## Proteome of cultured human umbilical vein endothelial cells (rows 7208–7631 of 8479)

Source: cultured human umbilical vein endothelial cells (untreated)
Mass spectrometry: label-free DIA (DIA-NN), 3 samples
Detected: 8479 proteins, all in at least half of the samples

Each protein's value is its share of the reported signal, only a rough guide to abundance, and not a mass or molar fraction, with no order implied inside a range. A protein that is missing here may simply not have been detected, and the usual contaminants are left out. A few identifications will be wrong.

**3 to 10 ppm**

| Gene | Name |
| --- | --- |
| ABAT | 4-aminobutyrate aminotransferase, mitochondrial |
| ABITRAM | Protein Abitram |
| ACTMAP | Actin maturation protease |
| ACTR3B | Actin-related protein 3B |
| ANGPT1 | Angiopoietin-1 |
| ARHGEF40 | Rho guanine nucleotide exchange factor 40 |
| ATP13A2 | Polyamine-transporting ATPase 13A2 |
| ATP9B | Probable phospholipid-transporting ATPase IIB |
| AUH | Methylglutaconyl-CoA hydratase, mitochondrial |
| BANP | Protein BANP |
| BAZ2B | Bromodomain adjacent to zinc finger domain protein 2B |
| BRF1 | Transcription factor IIIB 90 kDa subunit |
| BTBD9 | BTB/POZ domain-containing protein 9 |
| CABIN1 | Calcineurin-binding protein cabin-1 |
| CCNDBP1 | Cyclin-D1-binding protein 1 |
| CD274 | Programmed cell death 1 ligand 1 |
| CEP120 | Centrosomal protein of 120 kDa |
| CFAP36 | Cilia- and flagella-associated protein 36 |
| CFAP410 | Cilia- and flagella-associated protein 410 |
| CHD6 | Chromodomain-helicase-DNA-binding protein 6 |
| CHEK1 | Serine/threonine-protein kinase Chk1 |
| CIB1 | Calcium and integrin-binding protein 1 |
| CLASRP | CLK4-associating serine/arginine rich protein |
| CPNE8 | Copine-8 |
| CYB5D2 | Neuferricin |
| DMD | Dystrophin |
| DMXL2 | DmX-like protein 2 |
| DNAAF2 | Protein kintoun |
| DVL1 | Segment polarity protein dishevelled homolog DVL-1 |
| EXT1 | Exostosin-1 |
| FASTKD1 | FAST kinase domain-containing protein 1, mitochondrial |
| FGFR1OP2 | FGFR1 oncogene partner 2 |
| GANC | Neutral alpha-glucosidase C |
| GPRASP2 | G-protein coupled receptor-associated sorting protein 2 |
| GPRC5B | G-protein coupled receptor family C group 5 member B |
| HLCS | Biotin--protein ligase |
| IFITM2 | Interferon-induced transmembrane protein 2 |
| KAT2A | Histone acetyltransferase KAT2A |
| KBTBD11 | Kelch repeat and BTB domain-containing protein 11 |
| KDM1B | Lysine-specific histone demethylase 2 |
| KIF20A | Kinesin-like protein KIF20A |
| LAMA2 | Laminin subunit alpha-2 |
| LRIG3 | Leucine-rich repeats and immunoglobulin-like domains protein 3 |
| MCRS1 | Microspherule protein 1 |
| MED7 | Mediator of RNA polymerase II transcription subunit 7 |
| MEF2A/MEF2C/MEF2D | Myocyte-specific enhancer factor 2A |
| METTL17 | Ribosome assembly protein METTL17, mitochondrial |
| MPLKIP | M-phase-specific PLK1-interacting protein |
| MRC1 | Macrophage mannose receptor 1 |
| MTHFSD | Methenyltetrahydrofolate synthase domain-containing protein |
| MTURN | Maturin |
| NEXN | Nexilin |
| NLRP2 | NACHT, LRR and PYD domains-containing protein 2 |
| NSMCE2 | E3 SUMO-protein ligase NSE2 |
| NSUN6 | tRNA (cytosine(72)-C(5))-methyltransferase NSUN6 |
| OPHN1 | Oligophrenin-1 |
| PAAT | ATPase PAAT |
| PAPOLG | Poly(A) polymerase gamma |
| PARP16 | Protein mono-ADP-ribosyltransferase PARP16 |
| PDE4DIP | Myomegalin |
| PDE5A | cGMP-specific 3',5'-cyclic phosphodiesterase |
| PDGFD | Platelet-derived growth factor D |
| PECR | Peroxisomal trans-2-enoyl-CoA reductase |
| PEG10 | Retrotransposon-derived protein PEG10 |
| PGAP1 | GPI inositol-deacylase |
| PHETA2 | Sesquipedalian-2 |
| PIK3CG | Phosphatidylinositol 4,5-bisphosphate 3-kinase catalytic subunit gamma isoform |
| PLXNA4 | Plexin-A4 |
| PRKCE | Protein kinase C epsilon type |
| PRMT6 | Protein arginine N-methyltransferase 6 |
| PTAR1 | Protein prenyltransferase alpha subunit repeat-containing protein 1 |
| RACGAP1 | Rac GTPase-activating protein 1 |
| RFTN2 | Raftlin-2 |
| RGPD1/RGPD2 | RANBP2-like and GRIP domain-containing protein 1 |
| ROGDI | Protein rogdi homolog |
| RUNDC1 | RUN domain-containing protein 1 |
| RUSC1 | AP-4 complex accessory subunit RUSC1 |
| SFXN5 | Sideroflexin-5 |
| SHROOM1 | Protein Shroom1 |
| SLC2A8 | Solute carrier family 2, facilitated glucose transporter member 8 |
| SLC5A6 | Sodium-dependent multivitamin transporter |
| SP2 | Transcription factor Sp2 |
| STK32C | Serine/threonine-protein kinase 32C |
| STYX | Serine/threonine/tyrosine-interacting protein |
| SUDS3 | Sin3 histone deacetylase corepressor complex component SDS3 |
| SYNC | Syncoilin |
| TAF1 | Transcription initiation factor TFIID subunit 1 |
| TBC1D16 | TBC1 domain family member 16 |
| TCEAL9 | Transcription elongation factor A protein-like 9 |
| TCF7L1 | Transcription factor 7-like 1 |
| TEFM | Transcription elongation factor, mitochondrial |
| TIFA | TRAF-interacting protein with FHA domain-containing protein A |
| TLE4 | Transducin-like enhancer protein 4 |
| TMEM106A | Transmembrane protein 106A |
| TMEM115 | Transmembrane protein 115 |
| TPRA1 | Transmembrane protein adipocyte-associated 1 |
| TRAPPC14 | Trafficking protein particle complex subunit 14 |
| TRIM41 | E3 ubiquitin-protein ligase TRIM41 |
| TSEN2 | tRNA-splicing endonuclease subunit Sen2 |
| TUT1 | Speckle targeted PIP5K1A-regulated poly(A) polymerase |
| UBE2J2 | Ubiquitin-conjugating enzyme E2 J2 |
| UNKL | Putative E3 ubiquitin-protein ligase UNKL |
| ZBTB40 | Zinc finger and BTB domain-containing protein 40 |
| ZNF281 | Zinc finger protein 281 |

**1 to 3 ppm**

| Symbol | Protein |
| --- | --- |
| ABCC10 | ATP-binding cassette sub-family C member 10 |
| ABHD13 | Protein ABHD13 |
| ABRAXAS1 | BRCA1-A complex subunit Abraxas 1 |
| ACAD10 | Acyl-CoA dehydrogenase family member 10 |
| ACKR3 | Atypical chemokine receptor 3 |
| ADAMTSL4 | ADAMTS-like protein 4 |
| ADAT2 | tRNA-specific adenosine deaminase 2 |
| ADGRE5 | Adhesion G protein-coupled receptor E5 |
| AFG1L | AFG1-like ATPase |
| AIFM2 | Ferroptosis suppressor protein 1 |
| AKAP11 | A-kinase anchor protein 11 |
| AMZ2 | Archaemetzincin-2 |
| ANGEL2 | Protein angel homolog 2 |
| ANKRD12 | Ankyrin repeat domain-containing protein 12 |
| ANKRD44 | Serine/threonine-protein phosphatase 6 regulatory ankyrin repeat subunit B |
| APC | Adenomatous polyposis coli protein |
| ATAD2B | ATPase family AAA domain-containing protein 2B |
| AURKB | Aurora kinase B |
| BACH1 | Transcription regulator protein BACH1 |
| BBS1 | BBSome complex member BBS1 |
| BCL9 | B-cell CLL/lymphoma 9 protein |
| BLTP3A | Bridge-like lipid transfer protein family member 3A |
| BMI1 | Polycomb complex protein BMI-1 |
| BRPF3 | Bromodomain and PHD finger-containing protein 3 |
| BTBD2 | BTB/POZ domain-containing protein 2 |
| BUB1B | Mitotic checkpoint serine/threonine-protein kinase BUB1 beta |
| C1orf216 | UPF0500 protein C1orf216 |
| C1RL | Complement C1r subcomponent-like protein |
| C2CD2L | Phospholipid transfer protein C2CD2L |
| CBX8 | Chromobox protein homolog 8 |
| CDC45 | Cell division control protein 45 homolog |
| CDK5RAP2 | CDK5 regulatory subunit-associated protein 2 |
| CDPF1 | Cysteine-rich DPF motif domain-containing protein 1 |
| CDR2 | Cerebellar degeneration-related protein 2 |
| CENPE | Centromere-associated protein E |
| CEP78 | Centrosomal protein of 78 kDa |
| CHCHD5 | Coiled-coil-helix-coiled-coil-helix domain-containing protein 5 |
| CHFR | E3 ubiquitin-protein ligase CHFR |
| CHST7 | Carbohydrate sulfotransferase 7 |
| CINP | Cyclin-dependent kinase 2-interacting protein |
| CLK2 | Dual specificity protein kinase CLK2 |
| CLSTN1 | Calsyntenin-1 |
| COL11A1 | Collagen alpha-1(XI) chain |
| COQ3 | Ubiquinone biosynthesis O-methyltransferase, mitochondrial |
| COQ5 | 2-methoxy-6-polyprenyl-1,4-benzoquinol methylase, mitochondrial |
| CRACD | Capping protein-inhibiting regulator of actin dynamics |
| CRISPLD1 | Cysteine-rich secretory protein LCCL domain-containing 1 |
| CSGALNACT2 | Chondroitin sulfate N-acetylgalactosaminyltransferase 2 |
| CUEDC1 | CUE domain-containing protein 1 |
| CUL9 | Cullin-9 |
| CXCR4 | C-X-C chemokine receptor type 4 |
| DCAF10 | DDB1- and CUL4-associated factor 10 |
| DENND1A | DENN domain-containing protein 1A |
| DGKH | Diacylglycerol kinase eta |
| DHX34 | Probable ATP-dependent RNA helicase DHX34 |
| DIXDC1 | Dixin |
| DLL4 | Delta-like protein 4 |
| DNAAF9 | Dynein axonemal assembly factor 9 |
| DNAJB9 | DnaJ homolog subfamily B member 9 |
| DOLPP1 | Dolichyldiphosphatase 1 |
| DPF3 | Zinc finger protein DPF3 |
| DSP | Desmoplakin |
| DYRK1B | Dual specificity tyrosine-phosphorylation-regulated kinase 1B |
| EAPP | E2F-associated phosphoprotein |
| ECHDC3 | Enoyl-CoA hydratase domain-containing protein 3, mitochondrial |
| EDEM1 | ER degradation-enhancing alpha-mannosidase-like protein 1 |
| EDRF1 | Erythroid differentiation-related factor 1 |
| EEF1AKMT2 | EEF1A lysine methyltransferase 2 |
| EEF1AKMT4 | EEF1A lysine methyltransferase 4 |
| EHBP1L1 | EH domain-binding protein 1-like protein 1 |
| ENTPD5 | Nucleoside diphosphate phosphatase ENTPD5 |
| ENTR1 | Endosome-associated-trafficking regulator 1 |
| EPS8L2 | Epidermal growth factor receptor kinase substrate 8-like protein 2 |
| ETV3 | ETS translocation variant 3 |
| EXD3 | Exonuclease mut-7 homolog |
| FAAP100 | Fanconi anemia core complex-associated protein 100 |
| FAM151B | Protein FAM151B |
| FAM222B | Protein FAM222B |
| FAM3A | Protein FAM3A |
| FAM83G | Protein FAM83G |
| FAT1 | Protocadherin Fat 1 |
| FBRS | Probable fibrosin-1 |
| FBXL15 | F-box/LRR-repeat protein 15 |
| FBXW2 | F-box/WD repeat-containing protein 2 |
| FBXW5 | F-box/WD repeat-containing protein 5 |
| FEM1B | Protein fem-1 homolog B |
| FGD6 | FYVE, RhoGEF and PH domain-containing protein 6 |
| FMNL1 | Formin-like protein 1 |
| FOXJ2 | Forkhead box protein J2 |
| FUT1 | Galactoside alpha-(1,2)-fucosyltransferase 1 |
| GABARAP/GABARAPL2/GABARAPL1 | Gamma-aminobutyric acid receptor-associated protein |
| GLB1L | Beta-galactosidase-1-like protein |
| GLCCI1 | Glucocorticoid-induced transcript 1 protein |
| GLIPR1 | Glioma pathogenesis-related protein 1 |
| GLRX2 | Glutaredoxin-2, mitochondrial |
| GNA14 | Guanine nucleotide-binding protein subunit alpha-14 |
| GNPTAB | N-acetylglucosamine-1-phosphotransferase subunits alpha/beta |
| GORAB | RAB6-interacting golgin |
| GPATCH1 | G patch domain-containing protein 1 |
| GPBP1 | Vasculin |
| GPR108 | Protein GPR108 |
| GPX3 | Glutathione peroxidase 3 |
| GRK6 | G protein-coupled receptor kinase 6 |
| GTPBP8 | GTP-binding protein 8 |
| GZF1 | GDNF-inducible zinc finger protein 1 |
| HBP1 | HMG box-containing protein 1 |
| HERC3 | Probable E3 ubiquitin-protein ligase HERC3 |
| HERPUD1 | Homocysteine-responsive endoplasmic reticulum-resident ubiquitin-like domain member 1 protein |
| HERPUD2 | Homocysteine-responsive endoplasmic reticulum-resident ubiquitin-like domain member 2 protein |
| HES1 | Transcription factor HES-1 |
| HMGN3 | High mobility group nucleosome-binding domain-containing protein 3 |
| HMGXB4 | HMG domain-containing protein 4 |
| HOXA11 | Homeobox protein Hox-A11 |
| HOXD8 | Homeobox protein Hox-D8 |
| HPS5 | BLOC-2 complex member HPS5 |
| IBTK | Inhibitor of Bruton tyrosine kinase |
| IFT57 | Intraflagellar transport protein 57 homolog |
| IFT88 | Intraflagellar transport protein 88 homolog |
| IKBKE | Inhibitor of nuclear factor kappa-B kinase subunit epsilon |
| IL13RA1 | Interleukin-13 receptor subunit alpha-1 |
| INCENP | Inner centromere protein |
| ING3 | Inhibitor of growth protein 3 |
| IQCJ-SCHIP1/SCHIP1 | IQCJ-SCHIP1 readthrough transcript protein |
| IRF9 | Interferon regulatory factor 9 |
| ITFG2 | KICSTOR complex protein ITFG2 |
| ITGA11 | Integrin alpha-11 |
| ITGB1BP1 | Integrin beta-1-binding protein 1 |
| JMY | Junction-mediating and -regulatory protein |
| JOSD2 | Josephin-2 |
| KANSL1 | KAT8 regulatory NSL complex subunit 1 |
| KAT14 | Cysteine-rich protein 2-binding protein |
| KCNAB1 | Voltage-gated potassium channel subunit beta-1 |
| KIF15 | Kinesin-like protein KIF15 |
| KIF21A | Kinesin-like protein KIF21A |
| KIF22 | Kinesin-like protein KIF22 |
| KLF16 | Krueppel-like factor 16 |
| KLF3 | Krueppel-like factor 3 |
| KLHL12 | Kelch-like protein 12 |
| KLHL20 | Kelch-like protein 20 |
| KLHL26 | Kelch-like protein 26 |
| KLHL3 | Kelch-like protein 3 |
| KLRG1 | Killer cell lectin-like receptor subfamily G member 1 |
| L3MBTL2 | Lethal(3)malignant brain tumor-like protein 2 |
| LIAS | Lipoyl synthase, mitochondrial |
| LPXN | Leupaxin |
| LRP5 | Low-density lipoprotein receptor-related protein 5 |
| LTBR | Tumor necrosis factor receptor superfamily member 3 |
| LZTS2 | Leucine zipper putative tumor suppressor 2 |
| MALT1 | Mucosa-associated lymphoid tissue lymphoma translocation protein 1 |
| MAML1 | Mastermind-like protein 1 |
| MAP4K3 | Mitogen-activated protein kinase kinase kinase kinase 3 |
| MAPK8IP3 | C-Jun-amino-terminal kinase-interacting protein 3 |
| MARCHF6 | E3 ubiquitin-protein ligase MARCHF6 |
| MAZ | Myc-associated zinc finger protein |
| MBD4 | Methyl-CpG-binding domain protein 4 |
| MCUR1 | Mitochondrial calcium uniporter regulator 1 |
| MERTK | Tyrosine-protein kinase Mer |
| METTL25 | Probable methyltransferase-like protein 25 |
| MEX3B | RNA-binding protein MEX3B |
| MEX3C | RNA-binding E3 ubiquitin-protein ligase MEX3C |
| MGAT4A | Alpha-1,3-mannosyl-glycoprotein 4-beta-N-acetylglucosaminyltransferase A |
| MICB | MHC class I polypeptide-related sequence B |
| MIER2 | Mesoderm induction early response protein 2 |
| MIGA2 | Mitoguardin 2 |
| MRPL52 | Large ribosomal subunit protein mL52 |
| MTCL1 | Microtubule cross-linking factor 1 |
| MTSS2 | Protein MTSS 2 |
| MYO19 | Unconventional myosin-XIX |
| NAA80 | N-alpha-acetyltransferase 80 |
| NACC2 | Nucleus accumbens-associated protein 2 |
| NCAM2 | Neural cell adhesion molecule 2 |
| NCBP2AS2 | Protein NCBP2AS2 |
| NCOA4 | Nuclear receptor coactivator 4 |
| NDUFAF6 | NADH dehydrogenase (ubiquinone) complex I, assembly factor 6 |
| NEDD9 | Enhancer of filamentation 1 |
| NEK1 | Serine/threonine-protein kinase Nek1 |
| NEURL4 | Neuralized-like protein 4 |
| NIBAN1 | Protein Niban 1 |
| NOL12 | Nucleolar protein 12 |
| NPR2 | Atrial natriuretic peptide receptor 2 |
| NR2C1 | Nuclear receptor subfamily 2 group C member 1 |
| NR2F6 | Nuclear receptor subfamily 2 group F member 6 |
| NTAQ1 | Protein N-terminal glutamine amidohydrolase |
| NUAK1 | NUAK family SNF1-like kinase 1 |
| NUP210 | Nuclear pore membrane glycoprotein 210 |
| ODC1 | Ornithine decarboxylase |
| ORC1 | Origin recognition complex subunit 1 |
| OSBP2 | Oxysterol-binding protein 2 |
| OSMR | Oncostatin-M-specific receptor subunit beta |
| OXNAD1 | Oxidoreductase NAD-binding domain-containing protein 1 |
| PABIR1 | PPP2R1A-PPP2R2A-interacting phosphatase regulator 1 |
| PBX1 | Pre-B-cell leukemia transcription factor 1 |
| PCDHGB5 | Protocadherin gamma-B5 |
| PCGF5 | Polycomb group RING finger protein 5 |
| PEX10 | Peroxisome biogenesis factor 10 |
| PHETA1 | Sesquipedalian-1 |
| PIBF1 | Progesterone-induced-blocking factor 1 |
| PIGH | Phosphatidylinositol N-acetylglucosaminyltransferase subunit H |
| PIK3CD | Phosphatidylinositol 4,5-bisphosphate 3-kinase catalytic subunit delta isoform |
| PKNOX1 | Homeobox protein PKNOX1 |
| PLAAT3 | Phospholipase A and acyltransferase 3 |
| PLCL2 | Inactive phospholipase C-like protein 2 |
| PLEKHA8 | Pleckstrin homology domain-containing family A member 8 |
| PLPP1 | Phospholipid phosphatase 1 |
| PLTP | Phospholipid transfer protein |
| PMS1 | PMS1 protein homolog 1 |
| PNMA2 | Paraneoplastic antigen Ma2 |
| POLE | DNA polymerase epsilon catalytic subunit A |
| POLI | DNA polymerase iota |
| POLR3G | DNA-directed RNA polymerase III subunit RPC7 |
| PRICKLE1 | Prickle-like protein 1 |
| PRKX | cAMP-dependent protein kinase catalytic subunit PRKX |
| PROSER1 | Proline and serine-rich protein 1 |
| PTCD1 | Pentatricopeptide repeat-containing protein 1, mitochondrial |
| PTGR2 | Prostaglandin reductase 2 |
| PTPRJ | Receptor-type tyrosine-protein phosphatase eta |
| PYGO2 | Pygopus homolog 2 |
| RAB3IP | Rab-3A-interacting protein |
| RAD54L2 | Helicase ARIP4 |
| RBM23 | Probable RNA-binding protein 23 |
| RCAN1 | Calcipressin-1 |
| REST | RE1-silencing transcription factor |
| REXO1 | RNA exonuclease 1 homolog |
| RGCC | Regulator of cell cycle RGCC |
| RMDN2 | Regulator of microtubule dynamics protein 2 |
| RNASEH1 | Ribonuclease H1 |
| RND3 | Rho-related GTP-binding protein RhoE |
| RNF146 | E3 ubiquitin-protein ligase RNF146 |
| RNF34 | E3 ubiquitin-protein ligase RNF34 |
| RNF5 | E3 ubiquitin-protein ligase RNF5 |
| RNPEPL1 | Aminopeptidase RNPEPL1 |
| RPS6KC1 | Ribosomal protein S6 kinase delta-1 |
| RPUSD3 | Mitochondrial mRNA pseudouridine synthase RPUSD3 |
| SAC3D1 | SAC3 domain-containing protein 1 |
| SAT2 | Thialysine N-epsilon-acetyltransferase |
| SAYSD1 | SAYSvFN domain-containing protein 1 |
| SCAI | Protein SCAI |
| SCAP | Sterol regulatory element-binding protein cleavage-activating protein |
| SENP8 | Sentrin-specific protease 8 |
| SERAC1 | Protein SERAC1 |
| SERPINE2 | Glia-derived nexin |
| SFT2D2 | Vesicle transport protein SFT2B |
| SH3BP2 | SH3 domain-binding protein 2 |
| SIK2 | Serine/threonine-protein kinase SIK2 |
| SIKE1 | Suppressor of IKBKE 1 |
| SKP2 | S-phase kinase-associated protein 2 |
| SLC12A6 | Solute carrier family 12 member 6 |
| SLC20A1 | Sodium-dependent phosphate transporter 1 |
| SLC25A51 | Mitochondrial nicotinamide adenine dinucleotide transporter SLC25A51 |
| SLC35B3 | Adenosine 3'-phospho 5'-phosphosulfate transporter 2 |
| SLC7A11 | Cystine/glutamate transporter |
| SMCR8 | Guanine nucleotide exchange protein SMCR8 |
| SP110 | Sp110 nuclear body protein |
| SP140L | Nuclear body protein SP140-like protein |
| SPAG5 | Sperm-associated antigen 5 |
| SPATA2L | Spermatogenesis-associated protein 2-like protein |
| SPOP | Speckle-type POZ protein |
| SPRY4 | Protein sprouty homolog 4 |
| SSBP4 | Single-stranded DNA-binding protein 4 |
| STAP2 | Signal-transducing adaptor protein 2 |
| STARD3 | StAR-related lipid transfer protein 3 |
| STBD1 | Starch-binding domain-containing protein 1 |
| SULT1E1 | Sulfotransferase 1E1 |
| TACC3 | Transforming acidic coiled-coil-containing protein 3 |
| TADA2B | Transcriptional adapter 2-beta |
| TADA3 | Transcriptional adapter 3 |
| TAF3 | Transcription initiation factor TFIID subunit 3 |
| TASOR2 | Protein TASOR 2 |
| TCTN1 | Tectonic-1 |
| THBD | Thrombomodulin |
| TIMM17A | Mitochondrial import inner membrane translocase subunit Tim17-A |
| TLE2 | Transducin-like enhancer protein 2 |
| TLR4 | Toll-like receptor 4 |
| TMEM185B | Transmembrane protein 185B |
| TMEM223 | Transmembrane protein 223 |
| TMEM94 | Transmembrane protein 94 |
| TNC | Tenascin |
| TNF | Tumor necrosis factor |
| TNIP2 | TNFAIP3-interacting protein 2 |
| TNRC6A | Trinucleotide repeat-containing gene 6A protein |
| TONSL | Tonsoku-like protein |
| TOP3A | DNA topoisomerase 3-alpha |
| TPGS1 | Tubulin polyglutamylase complex subunit 1 |
| TRMT44 | Probable tRNA (uracil-O(2)-)-methyltransferase |
| TSPAN5 | Tetraspanin-5 |
| TTC39B | Tetratricopeptide repeat protein 39B |
| TTF1 | Transcription termination factor 1 |
| TTK | Dual specificity protein kinase TTK |
| TYW1 | S-adenosyl-L-methionine-dependent tRNA 4-demethylwyosine synthase TYW1 |
| UBN2 | Ubinuclein-2 |
| UBXN2A | UBX domain-containing protein 2A |
| ULBP3 | UL16-binding protein 3 |
| UPRT | Uracil phosphoribosyltransferase homolog |
| UTP23 | rRNA-processing protein UTP23 homolog |
| VAMP4 | Vesicle-associated membrane protein 4 |
| VLDLR | Very low-density lipoprotein receptor |
| VPS13B | Intermembrane lipid transfer protein VPS13B |
| VPS13D | Intermembrane lipid transfer protein VPS13D |
| VWA1 | von Willebrand factor A domain-containing protein 1 |
| WDR24 | GATOR2 complex protein WDR24 |
| WDR41 | WD repeat-containing protein 41 |
| WRAP73 | WD repeat-containing protein WRAP73 |
| WWOX | WW domain-containing oxidoreductase |
| XPR1 | Solute carrier family 53 member 1 |
| YDJC | Carbohydrate deacetylase |
| ZBTB1 | Zinc finger and BTB domain-containing protein 1 |
| ZCCHC2 | Zinc finger CCHC domain-containing protein 2 |
| ZCCHC24 | Zinc finger CCHC domain-containing protein 24 |
| ZDHHC4 | Palmitoyltransferase ZDHHC4 |
| ZHX2 | Zinc fingers and homeoboxes protein 2 |
| ZKSCAN8 | Zinc finger protein with KRAB and SCAN domains 8 |
| ZNF292 | Zinc finger protein 292 |
| ZNF358 | Zinc finger protein 358 |
| ZNF532 | Zinc finger protein 532 |
| ZNF608 | Zinc finger protein 608 |
| ZNF627 | Zinc finger protein 627 |
| ZNF644 | Zinc finger protein 644 |
| ZNF770 | Zinc finger protein 770 |
| ZNF8 | Zinc finger protein 8 |
| ZNRF1 | E3 ubiquitin-protein ligase ZNRF1 |